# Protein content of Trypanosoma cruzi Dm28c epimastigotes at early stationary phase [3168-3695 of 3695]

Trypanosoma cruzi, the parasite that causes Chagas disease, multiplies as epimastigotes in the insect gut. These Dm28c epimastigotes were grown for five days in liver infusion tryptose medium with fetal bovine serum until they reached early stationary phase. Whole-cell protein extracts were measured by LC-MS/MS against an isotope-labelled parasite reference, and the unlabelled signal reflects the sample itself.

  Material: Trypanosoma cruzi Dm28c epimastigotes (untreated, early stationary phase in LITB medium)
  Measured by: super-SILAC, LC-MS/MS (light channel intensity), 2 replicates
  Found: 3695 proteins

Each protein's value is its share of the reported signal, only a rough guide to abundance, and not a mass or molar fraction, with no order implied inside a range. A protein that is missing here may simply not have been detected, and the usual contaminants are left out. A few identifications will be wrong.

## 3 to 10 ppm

| gene name | protein |
| --- | --- |
| TCDM_00563 | Uncharacterized protein |
| TCDM_00607 | Uncharacterized protein |
| TCDM_00660 | Uncharacterized protein |
| TCDM_01011 | Uncharacterized protein |
| TCDM_01013 | Uncharacterized protein |
| TCDM_01102 | Uncharacterized protein |
| TCDM_01208 | Phosphatidylinositol-4-phosphate 5-kinase |
| TCDM_01457 | ABC transporter domain-containing protein |
| TCDM_01602 | Uncharacterized protein |
| TCDM_01629 | Peroxisomal targeting signal type 2 receptor |
| TCDM_01899 | 2,4-dienoyl-coa reductase-like protein |
| TCDM_01910 | SET domain-containing protein |
| TCDM_01937 | Cysteine protease |
| TCDM_01959 | RNA editing complex protein MP46 |
| TCDM_01974 | Protein kinase |
| TCDM_02045 | Cleavage and polyadenylation specificity factor |
| TCDM_02055 | Protein kinase |
| TCDM_02180 | Translin-associated factor X-interacting protein 1 N-terminal domain-containing protein |
| TCDM_02298 | Phytoene synthase |
| TCDM_02408 | Mannosyltransferase-II |
| TCDM_02439 | Unc104-like kinesin |
| TCDM_02628 | Uncharacterized protein |
| TCDM_02657 | Uncharacterized protein |
| TCDM_02693 | Uncharacterized protein |
| TCDM_02789 | PDZ domain-containing protein |
| TCDM_02819 | Uncharacterized protein |
| TCDM_02863 | Rab-GAP TBC domain-containing protein |
| TCDM_02913 | SET domain-containing protein |
| TCDM_02917 | Pre-mRNA-splicing factor Syf1-like N-terminal HAT-repeats domain-containing protein |
| TCDM_02947 | 3,2-trans-enoyl-CoA isomerase |
| TCDM_02961 | IQCH-like ATP-grasp domain-containing protein |
| TCDM_03146 | RING-type domain-containing protein |
| TCDM_03480 | Uncharacterized protein |
| TCDM_03507 | Cyclin 12, L-type |
| TCDM_03867 | Uncharacterized protein |
| TCDM_03949 | Putative dynein heavy chain |
| TCDM_04012 | J domain-containing protein |
| TCDM_04127 | Putative ubiquitin-protein ligase |
| TCDM_04133 | ABC transporter domain-containing protein |
| TCDM_04271 | Uncharacterized protein |
| TCDM_04290 | Thioredoxin-like fold domain-containing protein |
| TCDM_04447 | PROP1-like PPR domain-containing protein |
| TCDM_04536 | Ubiquitin hydrolase |
| TCDM_04774 | UDP-glucose 6-dehydrogenase |
| TCDM_04778 | Folylpolyglutamate synthase |
| TCDM_04870 | SPRY domain-containing protein |
| TCDM_04885 | Uncharacterized protein |
| TCDM_05041 | Uncharacterized protein |
| TCDM_05160 | Choline/carnitine acyltransferase domain-containing protein |
| TCDM_05209 | Rapamycin-insensitive companion of TOR2 |
| TCDM_05437 | Uncharacterized protein |
| TCDM_05442 | Mannose-P-dolichol utilization defect 1 protein homolog |
| TCDM_05536 | J domain-containing protein |
| TCDM_05898 | K Homology domain-containing protein |
| TCDM_05946 | Uncharacterized protein |
| TCDM_05956 | Methyltransferase |
| TCDM_06129 | ABC1 atypical kinase-like domain-containing protein |
| TCDM_06234 | Uncharacterized protein |
| TCDM_06252 | Beta galactofuranosyl glycosyltransferase |
| TCDM_06260 | Uncharacterized protein |
| TCDM_06364 | Present in the outer mitochondrial membrane proteome 31 |
| TCDM_06443 | Dimethylaniline monooxygenase (N-oxide forming) |
| TCDM_06449 | ATP-dependent RNA helicase |
| TCDM_06827 | DUF7883 domain-containing protein |
| TCDM_06890 | Uncharacterized protein |
| TCDM_06983 | PSP1 C-terminal domain-containing protein |
| TCDM_07131 | Uncharacterized protein |
| TCDM_07327 | Uncharacterized protein |
| TCDM_07444 | Uncharacterized protein |
| TCDM_07787 | Thioredoxin |
| TCDM_07805 | Mitochondrial exoribonuclease DSS-1 |
| TCDM_08068 | Spermidine synthase |
| TCDM_08077 | Uncharacterized protein |
| TCDM_08134 | Uncharacterized protein |
| TCDM_08150 | Zinc-binding phosphatase |
| TCDM_08281 | COP9 signalosome complex subunit 3 N-terminal helical repeats domain-containing protein |
| TCDM_08336 | Uncharacterized protein |
| TCDM_08347 | SET domain-containing protein |
| TCDM_08499 | FAD-binding domain-containing protein |
| TCDM_08594 | Uncharacterized protein |
| TCDM_09078 | RNA-binding protein |
| TCDM_09087 | Uncharacterized protein |
| TCDM_09130 | Uncharacterized protein |
| TCDM_09442 | PH-like domain-containing protein |
| TCDM_09573 | Golgin-84 |
| TCDM_09786 | Uncharacterized protein |
| TCDM_09802 | Uncharacterized protein |
| TCDM_09873 | Potassium voltage-gated channel |
| TCDM_10206 | SURP motif domain-containing protein |
| TCDM_10369 | Methyltransferase type 11 domain-containing protein |
| TCDM_10699 | RecQ-mediated genome instability protein 1 |
| TCDM_11342 | Trans-sialidase |
| TCDM_12449 | Uncharacterized protein |
| TCDM_12858 | Retrotransposon hot spot (RHS) protein |
| TCDM_13851 | Uncharacterized protein |
| TCDM_14159 | Small ribosomal subunit protein mS41 |
| TCDM_14298 | 50S ribosomal protein L17 |
| TCDM_14486 | Uncharacterized protein |

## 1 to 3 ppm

| gene | name |
| --- | --- |
| TCDM_00063 | RNA polymerase III RPC4 |
| TCDM_00152 | LEM3 (Ligand-effect modulator 3) family / CDC50 family |
| TCDM_00190 | AttH domain-containing protein |
| TCDM_00201 | CCHC-type domain-containing protein |
| TCDM_00380 | Uncharacterized protein |
| TCDM_00448 | Uncharacterized protein |
| TCDM_00460 | Leucine-rich repeat protein (LRRP) |
| TCDM_00511 | Uncharacterized protein |
| TCDM_00593 | Exocyst complex component EXOC6/Sec15 N-terminal domain-containing protein |
| TCDM_00620 | Tubulin-tyrsoine ligase-like protein |
| TCDM_00622 | Chromatin binding protein |
| TCDM_00726 | Uncharacterized protein |
| TCDM_00739 | WASH complex subunit 7 |
| TCDM_00761 | Uncharacterized protein |
| TCDM_00767 | EF-hand domain-containing protein |
| TCDM_00857 | Ubiquitin-activating enzyme |
| TCDM_00891 | Phosducin domain-containing protein |
| TCDM_00929 | MORN repeat-containing protein |
| TCDM_00937 | Uncharacterized protein |
| TCDM_00949 | Uncharacterized protein |
| TCDM_00959 | AATF leucine zipper-containing domain-containing protein |
| TCDM_00961 | RNA editing complex protein MP90 |
| TCDM_01003 | rRNA biogenesis protein |
| TCDM_01028 | Uncharacterized protein |
| TCDM_01084 | Uncharacterized protein |
| TCDM_01123 | Transmembrane protein |
| TCDM_01127 | Nucleoplasmin-like protein (NLP) |
| TCDM_01128 | RNA editing complex protein MP61 |
| TCDM_01246 | Nucleolar protein 10-like second domain-containing protein |
| TCDM_01300 | ISWI complex protein |
| TCDM_01355 | Pseudouridylate synthase I |
| TCDM_01369 | Uncharacterized protein |
| TCDM_01380 | Mini-chromosome maintenance complex-binding protein |
| TCDM_01386 | Uncharacterized protein |
| TCDM_01405 | Uncharacterized protein |
| TCDM_01417 | Protein kinase |
| TCDM_01427 | AAA+ ATPase domain-containing protein |
| TCDM_01444 | HD domain-containing protein |
| TCDM_01466 | Uncharacterized protein |
| TCDM_01494 | Succinate dehydrogenase assembly factor 2, mitochondrial |
| TCDM_01552 | Kinesin-like protein |
| TCDM_01704 | Uncharacterized protein |
| TCDM_01706 | Clp1 P-loop domain-containing protein |
| TCDM_01727 | Malonyl-CoA decarboxylase |
| TCDM_01735 | Uncharacterized protein |
| TCDM_01748 | Uncharacterized protein |
| TCDM_01749 | Transmembrane protein |
| TCDM_01828 | Uncharacterized protein |
| TCDM_01850 | Uncharacterized protein |
| TCDM_01869 | RNA-binding protein |
| TCDM_01886 | Arginine N-methyltransferase |
| TCDM_01951 | Amino acid tansporter |
| TCDM_01965 | TATA-binding protein interacting (TIP20) domain-containing protein |
| TCDM_01996 | Raptor N-terminal CASPase-like domain-containing protein |
| TCDM_02019 | Small GTP-binding protein |
| TCDM_02029 | Repressor activator protein 1 |
| TCDM_02125 | MINDY deubiquitinase domain-containing protein |
| TCDM_02150 | Fas-binding factor 1 C-terminal domain-containing protein |
| TCDM_02249 | Golgi SNARE protein |
| TCDM_02304 | Uncharacterized protein |
| TCDM_02385 | Uncharacterized protein |
| TCDM_02386 | Uncharacterized protein |
| TCDM_02392 | Uncharacterized protein |
| TCDM_02419 | 5-oxoprolinase |
| TCDM_02446 | FAM20 C-terminal domain-containing protein |
| TCDM_02458 | GRIP domain-containing protein |
| TCDM_02507 | Adenosine kinase |
| TCDM_02527 | TFIIS N-terminal domain-containing protein |
| TCDM_02571 | Protein kinase |
| TCDM_02603 | Uncharacterized protein |
| TCDM_02618 | Uncharacterized protein |
| TCDM_02730 | Guanine nucleotide-binding protein subunit beta-like protein |
| TCDM_02745 | Uncharacterized protein |
| TCDM_02751 | ATP-dependent RNA helicase |
| TCDM_02754 | Metal transporter CNNM4 |
| TCDM_02755 | Dynein heavy chain |
| TCDM_02780 | Selenocysteine-tRNA-specific elongation factor |
| TCDM_02788 | Uncharacterized protein |
| TCDM_02809 | Ubiquitin-like domain-containing protein |
| TCDM_02871 | MCAK-like kinesin |
| TCDM_02890 | Amino acid transporter |
| TCDM_02899 | ATP-dependent RNA helicase |
| TCDM_02900 | Spindle pole body component |
| TCDM_02901 | Alternative oxidase |
| TCDM_02939 | Macrocin-O-methyltransferase domain-containing protein |
| TCDM_02975 | Serine/threonine-protein kinase RIO1 |
| TCDM_03021 | t-SNARE coiled-coil homology domain-containing protein |
| TCDM_03053 | Flavoprotein monooxygenase |
| TCDM_03075 | Putative RAB GDP dissociation inhibitor alpha |
| TCDM_03099 | NAD/FAD dependent dehydrogenase |
| TCDM_03120 | Inositol phosphatidylinositol phosphatase |
| TCDM_03140 | Papain-like cysteine peptidase |
| TCDM_03169 | ATP-dependent RNA helicase |
| TCDM_03185 | Mitochondrial inner membrane protease ATP23 |
| TCDM_03252 | Plectin-like protein |
| TCDM_03254 | RRM domain-containing protein |
| TCDM_03277 | Nucleolar protein 16 |
| TCDM_03282 | IQ calmodulin-binding protein |
| TCDM_03313 | Nucleoside diphosphate kinase |
| TCDM_03341 | Uncharacterized protein |
| TCDM_03342 | Uncharacterized protein |
| TCDM_03378 | Uncharacterized protein |
| TCDM_03412 | Uncharacterized protein |
| TCDM_03428 | Putative ubiquitin hydrolase, putative,cysteine peptidase, Clan CA, family C19 |
| TCDM_03494 | Uncharacterized protein |
| TCDM_03497 | Uncharacterized protein |
| TCDM_03512 | Uncharacterized protein |
| TCDM_03577 | Uncharacterized protein |
| TCDM_03591 | Uncharacterized protein |
| TCDM_03595 | Uncharacterized protein |
| TCDM_03655 | Uncharacterized protein |
| TCDM_03778 | Uncharacterized protein |
| TCDM_03794 | Tyrosine phosphatase |
| TCDM_03830 | tRNA(Phe) 7-[(3-amino-3-carboxypropyl)-4-demethylwyosine(37)-N(4)]-methyltransferase |
| TCDM_03909 | CLU central domain-containing protein |
| TCDM_03916 | TRF-Interacting Factor 2 |
| TCDM_03950 | Putative dynein heavy chain |
| TCDM_03959 | Uncharacterized protein |
| TCDM_04019 | Uncharacterized protein |
| TCDM_04084 | Uncharacterized protein |
| TCDM_04192 | DUF5745 domain-containing protein |
| TCDM_04326 | Uncharacterized protein |
| TCDM_04365 | Sialidase domain-containing protein |
| TCDM_04403 | CLASP N-terminal domain-containing protein |
| TCDM_04431 | Mitochondrial carrier protein |
| TCDM_04560 | U4/U6 small nuclear ribonuclear protein |
| TCDM_04563 | Uncharacterized protein |
| TCDM_04627 | Protein kinase |
| TCDM_04666 | Adrenodoxin reductase |
| TCDM_04673 | Uncharacterized protein |
| TCDM_04721 | Uncharacterized protein |
| TCDM_04783 | Exosome complex exonuclease RRP41A |
| TCDM_04795 | Uncharacterized protein |
| TCDM_04901 | Uncharacterized protein |
| TCDM_04942 | Proton-dependent oligopeptide transporter |
| TCDM_04977 | Uncharacterized protein |
| TCDM_04989 | Uncharacterized protein |
| TCDM_05013 | BBSome complex member BBS5 PH domain-containing protein |
| TCDM_05102 | Uncharacterized protein |
| TCDM_05109 | AB hydrolase-1 domain-containing protein |
| TCDM_05170 | IQ calmodulin-binding protein |
| TCDM_05213 | Uncharacterized protein |
| TCDM_05227 | Uncharacterized protein |
| TCDM_05228 | Uncharacterized protein |
| TCDM_05237 | Hook complex protein, conserved |
| TCDM_05366 | CAP-Gly domain-containing protein |
| TCDM_05378 | Ion transport protein |
| TCDM_05383 | CRIB domain-containing protein |
| TCDM_05439 | Dynein heavy chain |
| TCDM_05453 | Protein kinase |
| TCDM_05466 | Uncharacterized protein |
| TCDM_05467 | Endo/exonuclease Mre11 |
| TCDM_05480 | Rab-GAP TBC domain-containing protein |
| TCDM_05548 | Amino acid permease |
| TCDM_05573 | ABC transporter |
| TCDM_05612 | Small GTPase |
| TCDM_05617 | C3H1-type domain-containing protein |
| TCDM_05660 | Uncharacterized protein |
| TCDM_05676 | Uncharacterized protein |
| TCDM_05677 | Uncharacterized protein |
| TCDM_05747 | Bromo domain-containing protein |
| TCDM_05795 | Uncharacterized protein |
| TCDM_05811 | Uncharacterized protein |
| TCDM_05813 | PIN domain-containing protein |
| TCDM_05837 | SAC3/GANP/THP3 conserved domain-containing protein |
| TCDM_05862 | Uncharacterized protein |
| TCDM_05904 | Exocyst complex component EXOC2/Sec5 N-terminal domain-containing protein |
| TCDM_05936 | mRNA 5'-phosphatase |
| TCDM_05945 | ESF1 RRM domain-containing protein |
| TCDM_05962 | EF-hand domain-containing protein |
| TCDM_06014 | Uncharacterized protein |
| TCDM_06021 | Chain C, Protein pdb |
| TCDM_06046 | Uncharacterized protein |
| TCDM_06131 | Ubiquitin-activating enzyme-like protein |
| TCDM_06181 | Peptidyl-prolyl cis-trans isomerase |
| TCDM_06216 | Ig-like domain-containing protein |
| TCDM_06253 | Cyclophilin |
| TCDM_06261 | Uncharacterized protein |
| TCDM_06278 | Mitochondrial carrier protein |
| TCDM_06308 | Uncharacterized protein |
| TCDM_06390 | tRNA (adenine(58)-N(1))-methyltransferase |
| TCDM_06416 | Uncharacterized protein |
| TCDM_06452 | Uncharacterized protein |
| TCDM_06454 | Serine/threonine-protein phosphatase |
| TCDM_06460 | Serine/threonine protein kinase |
| TCDM_06531 | Treble clef zinc finger domain-containing protein |
| TCDM_06618 | C3H1-type domain-containing protein |
| TCDM_06645 | Flagellum attachment zone protein 13 |
| TCDM_06650 | Mucin-associated surface protein (MASP) |
| TCDM_06661 | Uncharacterized protein |
| TCDM_06667 | Uncharacterized protein |
| TCDM_06672 | Transmembrane protein |
| TCDM_06695 | DUF3456 domain-containing protein |
| TCDM_06777 | Protein kinase |
| TCDM_06807 | Hydrogenase |
| TCDM_06821 | Methylenetetrahydrofolate dehydrogenase-like protein |
| TCDM_06862 | Methyltransferase |
| TCDM_06865 | Transcription factor-like protein |
| TCDM_06866 | Uncharacterized protein |
| TCDM_06874 | Protein kinase |
| TCDM_07009 | Basal body-orientation factor 1 |
| TCDM_07010 | Coiled-coil domain-containing protein |
| TCDM_07022 | Nucleolar GTP-binding protein 2 |
| TCDM_07044 | Ubiquitin-like domain-containing protein |
| TCDM_07075 | Kinesin-like protein |
| TCDM_07169 | NEDD8-activating enzyme E1 regulatory subunit |
| TCDM_07176 | Beta-ketoacyl synthase family protein |
| TCDM_07216 | Beta-ketoacyl-ACP reductase 2 |
| TCDM_07230 | Cyclin 11 |
| TCDM_07281 | GTP-binding protein |
| TCDM_07298 | RNase III domain-containing protein |
| TCDM_07318 | Rhodanese domain-containing protein |
| TCDM_07364 | Uncharacterized protein |
| TCDM_07379 | EF-hand domain-containing protein |
| TCDM_07488 | Uncharacterized protein |
| TCDM_07515 | Glyceraldehyde 3-phosphate dehydrogenase catalytic domain-containing protein |
| TCDM_07627 | Copper-transporting ATPase-like protein |
| TCDM_07657 | BRCT domain-containing protein |
| TCDM_07761 | Uncharacterized protein |
| TCDM_07770 | Uncharacterized protein |
| TCDM_07771 | Uncharacterized protein |
| TCDM_07806 | Uncharacterized protein |
| TCDM_07817 | Ribosomal RNA processing protein 40 |
| TCDM_07905 | Tripartite attachment complex protein 65 |
| TCDM_07919 | RanBP2-type domain-containing protein |
| TCDM_07925 | Uncharacterized protein |
| TCDM_07928 | Uncharacterized protein |
| TCDM_07962 | Ankyrin repeat protein |
| TCDM_07991 | Ubiquitin ligase |
| TCDM_08037 | Uncharacterized protein |
| TCDM_08052 | Putative ubiquitin hydrolase, putative,cysteine peptidase, Clan CA, family C19 |
| TCDM_08092 | Uncharacterized protein |
| TCDM_08115 | Uncharacterized protein |
| TCDM_08128 | PROP1-like PPR domain-containing protein |
| TCDM_08153 | Target of rapamycin (TOR) kinase 1 |
| TCDM_08204 | Uncharacterized protein |
| TCDM_08212 | BTB domain-containing protein |
| TCDM_08223 | Inosine/uridine-preferring nucleoside hydrolase domain-containing protein |
| TCDM_08277 | F-box domain-containing protein |
| TCDM_08313 | Uncharacterized protein |
| TCDM_08454 | Fe2OG dioxygenase domain-containing protein |
| TCDM_08471 | Bardet-Biedl syndrome 2 protein |
| TCDM_08477 | LMBR1-like membrane protein |
| TCDM_08482 | Leucine-rich repeat protein (LRRP) |
| TCDM_08517 | Uncharacterized protein |
| TCDM_08568 | RING-type domain-containing protein |
| TCDM_08588 | Pentacotripeptide-repeat region of PRORP domain-containing protein |
| TCDM_08671 | Transporter |
| TCDM_08768 | Uncharacterized protein |
| TCDM_08830 | Uncharacterized protein |
| TCDM_08895 | Uncharacterized protein |
| TCDM_08957 | Exocyst complex component Sec10-like alpha-helical bundle domain-containing protein |
| TCDM_08958 | LYT1p |
| TCDM_09074 | Uncharacterized protein |
| TCDM_09128 | Uncharacterized protein |
| TCDM_09131 | RNA helicase |
| TCDM_09164 | PUB domain-containing protein |
| TCDM_09321 | Uncharacterized protein |
| TCDM_09336 | EF-hand domain-containing protein |
| TCDM_09341 | Uncharacterized protein |
| TCDM_09342 | H/ACA ribonucleoprotein complex subunit |
| TCDM_09543 | NLE domain-containing protein |
| TCDM_09548 | Uncharacterized protein |
| TCDM_09653 | Uncharacterized protein |
| TCDM_09788 | Pumilio/PUF RNA binding protein 5 |
| TCDM_09858 | Mitogen-activated protein kinase |
| TCDM_09931 | Uncharacterized protein |
| TCDM_09936 | Uncharacterized protein |
| TCDM_10045 | Uncharacterized protein |
| TCDM_10084 | Acyl-CoA oxidase C-terminal domain-containing protein |
| TCDM_10088 | Uncharacterized protein |
| TCDM_10125 | START domain-containing protein |
| TCDM_10140 | Uncharacterized protein |
| TCDM_10210 | Uncharacterized protein |
| TCDM_10297 | Uncharacterized protein |
| TCDM_10371 | Vacuolar protein-sorting-associated protein 36 |
| TCDM_10534 | Uncharacterized protein |
| TCDM_10821 | Dihydrouridine synthase (Dus) |
| TCDM_10842 | Chromatin assembly factor 1 subunit A dimerization domain-containing protein |
| TCDM_11145 | Protein kinase |
| TCDM_11382 | Helicase-like protein |
| TCDM_11670 | ATP-dependent RNA helicase |
| TCDM_12451 | RNA-binding protein NOB1 |
| TCDM_13817 | Peptidase S54 rhomboid domain-containing protein |
| TCDM_13910 | Dynein light chain |
| TCDM_13928 | protein-tyrosine-phosphatase |
| TCDM_13997 | Uncharacterized protein |
| TCDM_14127 | ADP-ribosylation factor-like 2 |
| TCDM_14190 | TFIIS central domain-containing protein |
| TCDM_14198 | Acyl-CoA binding protein |
| TCDM_14268 | Uncharacterized protein |
| TCDM_14284 | Dual specificity protein phosphatase or MAP kinase phosphatase |
| TCDM_14352 | Central apparatus associated protein C1a-18 |
| TCDM_14364 | Uncharacterized protein |
| TCDM_14366 | Uncharacterized protein |
| TCDM_14378 | Trafficking protein particle complex subunit 13 N-terminal domain-containing protein |
| TCDM_14490 | QA-SNARE protein |

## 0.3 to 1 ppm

| symbol | protein |
| --- | --- |
| TCDM_00011 | Preprotein translocase subunit YidC |
| TCDM_00015 | Uncharacterized protein |
| TCDM_00144 | Acyl transferase-like protein |
| TCDM_00168 | Uncharacterized protein |
| TCDM_00198 | Phospholipase A1 |
| TCDM_00249 | Glycerol-3-phosphate dehydrogenase NAD-dependent N-terminal domain-containing protein |
| TCDM_00264 | Uncharacterized protein |
| TCDM_00266 | Kinesin-like protein |
| TCDM_00293 | Nuclear condensin complex subunit 3 C-terminal domain-containing protein |
| TCDM_00551 | Uncharacterized protein |
| TCDM_00681 | Uncharacterized protein |
| TCDM_00712 | Membrane insertase YidC/Oxa/ALB C-terminal domain-containing protein |
| TCDM_00741 | Uncharacterized protein |
| TCDM_00809 | 2'-phosphotransferase |
| TCDM_00903 | Uncharacterized protein |
| TCDM_01020 | MORN repeat-containing protein |
| TCDM_01058 | Leucine-rich repeat-containing protein |
| TCDM_01353 | Transmembrane protein |
| TCDM_01409 | Uncharacterized protein |
| TCDM_01564 | Flagellum attachment zone protein 12 |
| TCDM_01650 | SAC3/GANP/THP3 conserved domain-containing protein |
| TCDM_02340 | Uncharacterized protein |
| TCDM_02415 | Uncharacterized protein |
| TCDM_02576 | Uncharacterized protein |
| TCDM_02611 | Dynein heavy chain |
| TCDM_02613 | Metallo-beta-lactamase domain-containing protein |
| TCDM_02727 | Uncharacterized protein |
| TCDM_02744 | TOG domain-containing protein |
| TCDM_02834 | hydroxyacylglutathione hydrolase |
| TCDM_03011 | Uncharacterized protein |
| TCDM_03112 | Uncharacterized protein |
| TCDM_03187 | tRNA pseudouridine synthase A |
| TCDM_03219 | Uncharacterized protein |
| TCDM_03746 | RING-type E3 ubiquitin transferase |
| TCDM_03791 | Protein kinase |
| TCDM_03801 | Uncharacterized protein |
| TCDM_03847 | Cullin family profile domain-containing protein |
| TCDM_03987 | Kinesin-like protein |
| TCDM_04043 | Vacuolar fusion protein MON1 homolog |
| TCDM_04054 | DNA-directed RNA polymerase |
| TCDM_04388 | Uncharacterized protein |
| TCDM_04569 | Potassium channel tetramerisation-type BTB domain-containing protein |
| TCDM_04605 | Uncharacterized protein |
| TCDM_04645 | Pentacotripeptide-repeat region of PRORP domain-containing protein |
| TCDM_04743 | Uncharacterized protein |
| TCDM_04799 | PX domain-containing protein |
| TCDM_04829 | SET domain-containing protein |
| TCDM_04887 | Uncharacterized protein |
| TCDM_04911 | Uncharacterized protein |
| TCDM_04919 | Uncharacterized protein |
| TCDM_04940 | Guanine nucleotide-binding protein subunit beta-like protein |
| TCDM_04954 | EF-hand domain-containing protein |
| TCDM_05178 | Uncharacterized protein |
| TCDM_05196 | Histone acetyltransferase-like protein |
| TCDM_05250 | Uncharacterized protein |
| TCDM_05274 | C3H1-type domain-containing protein |
| TCDM_05307 | Vacuolar protein sorting complex subunit |
| TCDM_05356 | tRNA pseudouridine synthase A-like protein |
| TCDM_05476 | Protein kinase |
| TCDM_05724 | Uncharacterized protein |
| TCDM_05866 | Uncharacterized protein |
| TCDM_06060 | UDP-GlcNAc:PI a1-6 GlcNAc-transferase |
| TCDM_06218 | Uncharacterized protein |
| TCDM_06340 | Endosomal trafficking protein RME-8 |
| TCDM_06368 | Uncharacterized protein |
| TCDM_06570 | Uncharacterized protein |
| TCDM_06912 | Putative AMP deaminase |
| TCDM_06974 | Uncharacterized protein |
| TCDM_06993 | Importin N-terminal domain-containing protein |
| TCDM_07052 | Ankyrin repeat protein |
| TCDM_07297 | LisH domain-containing protein |
| TCDM_07313 | Uncharacterized protein |
| TCDM_07320 | Uncharacterized protein |
| TCDM_07583 | Uncharacterized protein |
| TCDM_07759 | Uncharacterized protein |
| TCDM_07972 | Uncharacterized protein |
| TCDM_08144 | DUF4455 domain-containing protein |
| TCDM_08284 | FYVE-type domain-containing protein |
| TCDM_08360 | WW domain-containing protein |
| TCDM_08382 | Uncharacterized protein |
| TCDM_08536 | Uncharacterized protein |
| TCDM_08584 | ERGIC and golgi family 3 |
| TCDM_08998 | tRNA wybutosine-synthesis domain-containing protein |
| TCDM_09031 | Programmed cell death protein 2 C-terminal domain-containing protein |
| TCDM_09578 | Thymidine kinase |
| TCDM_09730 | Uncharacterized protein |
| TCDM_09817 | Uncharacterized protein |
| TCDM_09889 | Vesicle-fusing ATPase |
| TCDM_11013 | REH2 DRSM domain-containing protein |
| TCDM_12007 | Dispersed protein family protein 1 (DGF-1) |
| TCDM_12559 | EF-hand domain-containing protein |
| TCDM_14131 | Fe2OG dioxygenase domain-containing protein |
| TCDM_14137 | Ubiquitin-like domain-containing protein |

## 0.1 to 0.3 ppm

| symbol | name |
| --- | --- |
| TCDM_00033 | p21-activated kinase 3 |
| TCDM_00073 | Uncharacterized protein |
| TCDM_00104 | DDB1- and CUL4-associated factor 13 |
| TCDM_00210 | Uncharacterized protein |
| TCDM_00234 | Uncharacterized protein |
| TCDM_00312 | Mitochondrial carrier protein |
| TCDM_00335 | Uncharacterized protein |
| TCDM_00635 | tRNA pseudouridine(55) synthase |
| TCDM_00719 | Uncharacterized protein |
| TCDM_00720 | Acyl-CoA thioesterase |
| TCDM_00781 | Uncharacterized protein |
| TCDM_01946 | Uncharacterized protein |
| TCDM_02405 | Uncharacterized protein |
| TCDM_02517 | Uncharacterized protein |
| TCDM_02570 | Leucine-rich repeat protein (LRRP) |
| TCDM_02641 | Uncharacterized protein |
| TCDM_02970 | Helicase ATP-binding domain-containing protein |
| TCDM_03213 | Uncharacterized protein |
| TCDM_03719 | Trichohyalin |
| TCDM_03851 | Uncharacterized protein |
| TCDM_04387 | Histone deacetylase |
| TCDM_04439 | Phosphatidylinositol-4-phosphate 5-kinase |
| TCDM_04484 | ABC transporter domain-containing protein |
| TCDM_04714 | Uncharacterized protein |
| TCDM_05263 | Transmembrane protein |
| TCDM_05875 | Uncharacterized protein |
| TCDM_06365 | Pre-mRNA cleavage complex II Clp1 protein |
| TCDM_06651 | Receptor-type adenlyate cyclase |
| TCDM_06701 | Synaptojanin (N-terminal domain) |
| TCDM_07294 | Centrosomal protein CEP104 N-terminal domain-containing protein |
| TCDM_07449 | Ubiquitin activating enzyme |
| TCDM_07995 | Protein kinase |
| TCDM_08615 | Uncharacterized protein |
| TCDM_08631 | Uncharacterized protein |
| TCDM_09122 | Small ribosomal subunit protein uS4 N-terminal domain-containing protein |
| TCDM_10132 | Uncharacterized protein |
| TCDM_11064 | Receptor-type adenylate cyclase |
| TCDM_14404 | ATP synthase mitochondrial F1 complex assembly factor 1 |

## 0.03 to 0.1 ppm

| gene | protein name |
| --- | --- |
| TCDM_00594 | ATP-dependent DEAD/H RNA helicase |
| TCDM_04401 | V-type proton ATPase subunit a |